# FA 8:0;O

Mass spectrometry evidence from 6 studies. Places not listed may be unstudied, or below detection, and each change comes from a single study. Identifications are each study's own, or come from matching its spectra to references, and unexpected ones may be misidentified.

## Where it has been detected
* blood serum (Homo sapiens) | 2 studies
* larva (Danio rerio) | 1 study
* HOG cells (Homo sapiens) | 1 study
* urine (Homo sapiens) | 1 study
* blood plasma (Rattus norvegicus) | 1 study
* hippocampus (Rattus norvegicus) | 1 study
* gastrocnemius muscle (Rattus norvegicus) | 1 study
* lung (Rattus norvegicus) | 1 study
* liver (Rattus norvegicus) | 1 study
* brown adipose tissue (Rattus norvegicus) | 1 study
* white adipose tissue (Rattus norvegicus) | 1 study
* kidney (Rattus norvegicus) | 1 study
* heart (Rattus norvegicus) | 1 study